Zea mays Nucleoside diphosphate kinase (LOC100381602)

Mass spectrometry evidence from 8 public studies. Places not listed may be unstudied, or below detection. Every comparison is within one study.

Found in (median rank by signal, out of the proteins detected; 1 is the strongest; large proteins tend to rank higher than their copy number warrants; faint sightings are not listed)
leaf (Zea mays with Bipolaris maydis)  rank 43 of 680 (1 study)
root  rank 260 of 3700 (2 studies, 65 to 450)
leaf  rank 270 of 1500 (3 studies, 43 to 670)
callus  rank 540 of 1400 (1 study)
root (Zea mays with Herbaspirillum seropedicae)  rank 730 of 1000 (1 study)

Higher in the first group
callus induced in culture from immature zygotic embryos of maize Tuxpeño VS-535 vs immature zygotic embryos of maize Tuxpeño VS-535 | callus induced from immature embryo (one month) vs immature embryo | quantified only in Callus from immature (n=3)
callus induced in culture from mature zygotic embryos of maize Tuxpeño VS-535 vs mature zygotic embryos of maize Tuxpeño VS-535 | callus induced from mature embryo (one month) vs mature embryo | quantified only in Callus from mature (n=3)
roots of greenhouse-grown maize plants inoculated with Andropogon virginicus soil rhizobiota | drought (40% field capacity) vs ambient moisture (80% field capacity), both with autoclaved inoculum | 1.6-fold (n=3)

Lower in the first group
leaves of popcorn inbred line P2 (high nitrogen use efficiency) at V6 stage | low nitrogen (10% N) vs high nitrogen (100% N) | 4.7-fold (n=3)
leaves of popcorn inbred line L80 (low nitrogen use efficiency) at V6 stage | low nitrogen (10% N) vs high nitrogen (100% N) | 2.3-fold (n=3)
roots of greenhouse-grown maize plants inoculated with Andropogon virginicus soil rhizobiota | live vs autoclaved Andropogon inoculum, both under drought | 1.6-fold (n=3)